**PXP1 2-hydroxyacyl-CoA lyase, Saccharomyces cerevisiae**

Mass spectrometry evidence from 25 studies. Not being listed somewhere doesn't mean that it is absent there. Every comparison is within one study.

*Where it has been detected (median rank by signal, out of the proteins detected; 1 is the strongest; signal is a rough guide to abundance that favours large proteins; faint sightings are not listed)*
meiotic cells [rank 1200 of 2600 (1 study)]
cultured cells [rank 1800 of 3800 (20 studies, middle half 1400 to 2100)]
colonies [rank 1500 of 2500 (1 study)]

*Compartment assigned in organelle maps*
cytosol [yeast cells]

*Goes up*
ups1Δ vs wild type, in Saccharomyces cerevisiae cells grown in synthetic complete glucose medium: 1.9× (n=4)
2 ug/ml tunicamycin (3 h) vs untreated, in whole-cell homogenate of Saccharomyces cerevisiae (strain SSY122) cells grown in SCD medium: 1.9× (n=3)
ethanol vs glucose as carbon source, wild type, in Saccharomyces cerevisiae cells: quantified only in WT ethanol (n=4)

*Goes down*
whi2 deletion vs wild type, in Saccharomyces cerevisiae P1 strain colonies grown 4 days on GMA medium: 1.5× (n=3)
psr1 psr2 double deletion vs wild type, in Saccharomyces cerevisiae P1 strain colonies grown 4 days on GMA medium: 1.5× (n=3)
two-compartment scale-down system with glucose gradients vs single well-mixed chemostat, in glucose-limited chemostat cultures of Saccharomyces cerevisiae CEN.PK113-7D: 1.8× (n=18)
2 h recovery vs YPE growth, wild type, in Saccharomyces cerevisiae cells: 2.2× (n=3)